USP47 (Ubiquitin carboxyl-terminal hydrolase 47) in Bos taurus [F1N1Z2]

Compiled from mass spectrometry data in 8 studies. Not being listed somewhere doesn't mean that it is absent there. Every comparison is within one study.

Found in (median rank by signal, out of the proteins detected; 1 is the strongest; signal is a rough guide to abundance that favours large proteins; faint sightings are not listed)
• arcuate nucleus  rank 740 of 4300 (1 study)
• testis  rank 1400 of 4400 (1 study)
• kidney  rank 1800 of 5200 (1 study)
• anterior pituitary  rank 1600 of 3800 (1 study)
• MDBK cells  rank 1500 of 3100 (1 study)
• MDBK cells (Bos taurus with Caprine alphaherpesvirus 1)  rank 1500 of 3100 (1 study)
• submandibular gland  rank 1600 of 3100 (1 study)
• myoblasts  rank 2300 of 4800 (1 study)
• granulosa cells  rank 2500 of 4100 (1 study)